# Csnk1g3, Casein kinase I isoform gamma-3 in Mus musculus

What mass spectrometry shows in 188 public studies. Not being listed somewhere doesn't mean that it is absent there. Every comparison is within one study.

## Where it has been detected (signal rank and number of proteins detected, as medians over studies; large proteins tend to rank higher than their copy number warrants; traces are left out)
• kidney glomerulus [rank 2100 of 8800 (1 study)]
• hippocampal neurons [rank 2100 of 8000 (1 study)]
• hepatoma cells [rank 2400 of 8600 (1 study)]
• intestinal epithelial cells [rank 2200 of 7300 (1 study)]
• cortex [rank 2000 of 5400 (2 studies, 1800 to 2300)]
• cultured hippocampal neurons [rank 1900 of 4400 (1 study)]
• thalamus [rank 2600 of 8800 (1 study)]
• lymph node T cells [rank 2500 of 7000 (1 study)]
• cortical neurons [rank 2700 of 7300 (2 studies, 2200 to 3200)]
• podocytes [rank 1900 of 3500 (1 study)]
• small intestine [rank 2600 of 6900 (1 study)]
• cerebral cortex [rank 2600 of 6500 (8 studies, middle half 2300 to 2900)]
• cerebellum [rank 2500 of 5500 (3 studies, 1300 to 4300)]
• prefrontal cortex [rank 2600 of 5600 (2 studies, 2000 to 3200)]
• hippocampus [rank 2500 of 5200 (25 studies, middle half 1900 to 2800)]
• spinal cord [rank 3000 of 6900 (1 study)]
• glomerulus [rank 3100 of 7400 (2 studies, 2400 to 3800)]
• mixed forebrain culture [rank 2100 of 3300 (1 study)]
• neural retina [rank 2900 of 6200 (2 studies, 2800 to 3100)]
• brain [rank 2900 of 6300 (22 studies, middle half 2000 to 3300)]
• embryonic fibroblasts [rank 3500 of 8800 (3 studies, 3200 to 5700)]
• mast cells [rank 3000 of 6600 (1 study)]
• nucleus accumbens [rank 2800 of 5400 (1 study)]
• hypothalamus [rank 3100 of 6700 (2 studies, 2100 to 4100)]
• pancreatic cancer cells [rank 3200 of 7100 (1 study)]
• kidney tubules [rank 2900 of 5600 (1 study)]
• embryo head [rank 3300 of 7400 (1 study)]
• liver sinusoidal endothelial cells [rank 3200 of 6500 (1 study)]
• oocytes [rank 2400 of 3700 (1 study)]
• tenocytes [rank 3100 of 6200 (1 study)]
• retina [rank 3100 of 6100 (5 studies, 2500 to 4200)]
• epididymal white adipose tissue [rank 2700 of 4400 (1 study)]
• adipose tissue [rank 3300 of 6500 (1 study)]
• striatum [rank 3200 of 6100 (6 studies, 2700 to 4300)]
• liver-recruited macrophages [rank 2900 of 4600 (1 study)]
• ovary [rank 3800 of 7900 (1 study)]
• late 2-cell embryo [rank 3100 of 5200 (2 studies, 2800 to 3400)]
• heart left ventricle [rank 3100 of 5000 (1 study)]
• glomerular endothelial cells [rank 2800 of 4000 (1 study)]
• lung [rank 3900 of 8200 (6 studies, 3200 to 4400)]
• preosteoclasts [rank 3200 of 5600 (1 study)]
• somites [rank 3800 of 7500 (1 study)]
• colon (Mus musculus with Citrobacter rodentium) [rank 3000 of 4700 (1 study)]
• spleen B cells [rank 3400 of 5900 (2 studies, 3300 to 3600)]
• bone marrow inflammatory monocytes [rank 3800 of 6700 (1 study)]
• kidney [rank 3800 of 6800 (9 studies, middle half 3400 to 4000)]
• CD8+ T cells [rank 3900 of 7100 (5 studies, 3400 to 5000)]
• hepatocytes [rank 3900 of 7100 (2 studies, 3900 to 4000)]
• Hepa 1-6 cells [rank 4100 of 7800 (1 study)]
• anterior presomitic mesoderm [rank 4100 of 7500 (1 study)]
• thymus [rank 4200 of 7900 (2 studies, 4100 to 4300)]
• C2C12 cells [rank 4000 of 7200 (1 study)]
• gonadal white adipocytes [rank 4100 of 7600 (1 study)]
• mIMCD3 cells [rank 3500 of 5400 (1 study)]
• activated B cells [rank 4200 of 7800 (2 studies, 3600 to 4800)]
• immortalized bone marrow-derived macrophages [rank 3400 of 5100 (1 study)]
• dorsal root ganglion [rank 4200 of 7600 (2 studies, 2200 to 6100)]
• colon [rank 4400 of 8200 (2 studies, 3900 to 5000)]
• bone marrow-derived macrophages [rank 4000 of 6400 (2 studies, 3900 to 4000)]
• microglia [rank 4400 of 7700 (2 studies, 3900 to 4800)]
• posterior presomitic mesoderm [rank 4300 of 7400 (1 study)]
• embryo [rank 3700 of 5400 (2 studies, 3400 to 3900)]
• colon epithelial cells [rank 3900 of 6200 (2 studies, 3000 to 4900)]
• CD4+ T cells [rank 4300 of 7400 (3 studies, 3900 to 4700)]
• pluripotent stem cells [rank 4200 of 7000 (1 study)]
• spermatocytes [rank 4200 of 7000 (1 study)]
• blood myeloid cells [rank 3900 of 6000 (1 study)]
• B cells [rank 4200 of 6800 (2 studies, 3200 to 5100)]
• T cells [rank 4400 of 7400 (1 study)]
• head [rank 3900 of 5800 (1 study)]
• liver [rank 4100 of 6400 (13 studies, middle half 3400 to 4500)]
• spleen [rank 4700 of 8200 (4 studies, 3900 to 5100)]
• splenic red pulp macrophages [rank 4200 of 6400 (1 study)]
• heart [rank 4200 of 6500 (3 studies, 2900 to 4600)]
• ML-1 cells [rank 4500 of 7000 (1 study)]
• stomach [rank 4900 of 8000 (2 studies, 4600 to 5100)]
• testis [rank 5200 of 8900 (2 studies, 3400 to 7100)]
• embryonic stem cells [rank 4900 of 7700 (2 studies, 4600 to 5200)]
• gonadal adipose tissue [rank 4500 of 6400 (1 study)]
• peritoneal macrophages [rank 4600 of 6800 (1 study)]
• cultured microglia [rank 4800 of 7000 (1 study)]
• IMG microglial cells [rank 5200 of 8100 (1 study)]
• intestine [rank 5200 of 8000 (1 study)]
• thoracic aorta [rank 5200 of 7900 (1 study)]
• large intestine [rank 5100 of 7300 (1 study)]
• blood progenitor cells [rank 5500 of 8300 (1 study)]
• subcutaneous adipose tissue [rank 6000 of 8700 (1 study)]

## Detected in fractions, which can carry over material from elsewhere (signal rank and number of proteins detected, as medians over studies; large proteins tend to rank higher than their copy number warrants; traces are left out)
• cytotoxic T cells, extracellular vesicles [rank 47 of 1500 (1 study)]
• B16-F1 cells, extracellular vesicles [rank 310 of 1500 (1 study)]
• B16-F1R2 cells, extracellular vesicles [rank 320 of 1500 (1 study)]
• B16-F10 cells, extracellular vesicles [rank 390 of 1400 (2 studies, 390 to 400)]
• brain, membranes [rank 790 of 4600 (1 study)]
• cerebral cortex, synaptoneurosomes [rank 1500 of 8600 (1 study)]
• brain and spinal cord, myelin [rank 1300 of 4400 (1 study)]
• C2C12 cells, nucleus [rank 1600 of 5800 (1 study)]
• bone marrow, membranes [rank 2600 of 8900 (1 study)]

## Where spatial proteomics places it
• plasma membrane (UniProt gives cytoplasm) [E14TG2a cells]

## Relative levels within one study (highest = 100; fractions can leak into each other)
• podocytes 100, glomerular endothelial cells 40, mesangial cells 29
• brain 100, kidney 81, liver 56
• fractions of 4T1 cells: small extracellular vesicles 100, motile vesicles 30, blebbisomes 23, large extracellular vesicles 22, down to 2800 g pellet 12

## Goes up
• primary B cells from mouse lymph nodes, activated in culture | rapamycin vs no rapamycin, both with anti-IgM + anti-CD40 + IL-4 | 1.7× (n=3)
• mouse Hepa1-6 hepatoma cells | 6-AN/Cys@ZIF-8 (24 h) vs untreated | 1.6× (n=4)
• oocytes isolated from mouse ovaries | postnatal day 5 vs day 2 | 1.9× (n=6)
• small intestinal crypts of young mice | dietary restriction vs ad libitum feeding | 1.8× (n=4)
• sorted male germ cells from mouse testis | zygotene vs leptotene spermatocytes | 1.7× (n=3)

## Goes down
• CD19+ B cells sorted from lymph nodes of adult C57BL/6 mice | LPS and IL-4 (24 h) vs naive | 2.1× (n=3)
• B cells purified from lymph nodes of adult C57BL/6 mice | anti-IgM + anti-CD40 + IL-4 (40 h) vs naive | 1.7× (n=3)
• B cells purified from lymph nodes of adult C57BL/6 mice | anti-IgM + IL-4 (40 h) vs naive | 1.7× (n=3)
• EpCAM+ colonic epithelial cells sorted from distal colon of C57BL/6 mice | wild-type C. rodentium-attached cells (6 dpi) vs uninfected | 1.4× (n=3)
• EpCAM+ colonic epithelial cells sorted from distal colon of C57BL/6 mice | CRM12 C. rodentium-attached cells (6 dpi) vs uninfected | 1.5× (n=3)
• medium conditioned for 24 h by gonadal white adipose tissue adipocytes from high-fat-diet-fed mice | medium from Atg7 knockout adipocytes vs medium from wild type adipocytes, both on high-fat diet | 1.7× (n=4)
• outer nuclear layer of retinas from 2.5-month-old mice | rod-specific Vhl knockout vs control | 2.1× (n=6)

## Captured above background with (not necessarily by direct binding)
• biotinylated proteins captured from hippocampal CA1 pyramidal neurons of mice | PSD95 intrabody-TurboID vs control TurboID, wild-type mice, 1 month | 2.7× (n=4)
• acyl-biotin exchange pull-downs from immortalized mouse bone marrow-derived macrophages | hydroxylamine-treated vs no-hydroxylamine control, untreated cells | quantified only in untreated HA+ (n=3)
• acyl-biotin exchange pull-downs from immortalized mouse bone marrow-derived macrophages | hydroxylamine-treated vs no-hydroxylamine control, LPS-stimulated cells | quantified only in LPS HA+ (n=3)
• streptavidin pull-downs of APEX2-biotinylated proteins from the striatum of adult mice with Anxa1-Cre-targeted dopamine axons | Anxa1-Cre APEX2 pull-down vs Cre-negative control, Lrrk2 G2019S vehicle | 140× (n=3)

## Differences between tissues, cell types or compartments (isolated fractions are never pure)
• extracellular vesicles from mouse 4T1 breast cancer cells | MoVes vs small EVs | 2.9× lower (n=3)
• Mus musculus nuclear extract | kidney vs liver, ZT10 | 2.3× higher (n=3)
• Mus musculus | liver vs brain | 1.8× lower (n=2)
• Mus musculus nuclear extract | lung vs liver, ZT7 | 1.9× higher (n=3)
• Mus musculus nuclear extract | lung vs liver, ZT10 | 2.3× higher (n=3)
• Mus musculus | podocytes vs endothelial cells | 2.5× higher (n=5)
• Mus musculus T-cell blasts | TIS vs parental cell lysate | 17× higher (n=3)
• Mus musculus T-cell blasts | exosomes vs parental cell lysate | 9.3× higher (n=3)
• Mus musculus T-cell blasts | exosomes vs parental cell lysate | 8.5× higher (n=3)

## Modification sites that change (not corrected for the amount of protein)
• S346 phosphorylation (Q8C4X2): mouse Ba/F3 pro-B cells expressing JAK2 | JAK2 V617F vs wild-type JAK2, both untreated | 1.9× lower (n=4)
• S367 phosphorylation (Q8C4X2): mouse 3T3-L1 adipocytes differentiated in culture | dexamethasone vs untreated, both unstimulated | 4.5× lower (n=4)
• T368 phosphorylation (Q8C4X2): mouse 3T3-L1 adipocytes differentiated in culture | chronic insulin vs untreated, both insulin-stimulated | 3.5× lower (n=4)